## VC_1888 (Hemolysin-related protein), Vibrio cholerae

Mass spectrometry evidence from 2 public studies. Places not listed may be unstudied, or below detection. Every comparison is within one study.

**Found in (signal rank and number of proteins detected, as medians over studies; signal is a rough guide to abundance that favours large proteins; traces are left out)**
- cultured cells | no. 1300 of 2200 (1 study)

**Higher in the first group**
- isolated membrane fraction of Vibrio cholerae N16961 grown in LB broth | rssP::kan mutant vs wild type | 11× (n=2)
- Vibrio cholerae cells | luxO knockout vs wild type | 1.3× (n=4)
- Vibrio cholerae cells | luxO and hapR double knockout vs luxO knockout | 8× (n=4)